Title: Cystatin-8 (Cst8) in Rattus norvegicus

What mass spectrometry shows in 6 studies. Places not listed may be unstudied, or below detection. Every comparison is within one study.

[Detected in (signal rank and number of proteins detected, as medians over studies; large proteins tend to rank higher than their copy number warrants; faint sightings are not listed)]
- spermatids — #950 of 4200 (1 study)
- spermatocytes — #980 of 4300 (1 study)
- testis — #910 of 3000 (4 studies, 690 to 1900)

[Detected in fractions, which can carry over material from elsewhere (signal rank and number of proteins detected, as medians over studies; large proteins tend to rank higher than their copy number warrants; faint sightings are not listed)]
- spermatids, manchette — #470 of 1700 (1 study)

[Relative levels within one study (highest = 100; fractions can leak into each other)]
- testis 100

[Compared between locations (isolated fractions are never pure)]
- testis vs liver, both fresh frozen [Rattus norvegicus]: quantified only in testis frozen (n=4)
- testis vs kidney [Rattus norvegicus]: quantified only in testis (n=4)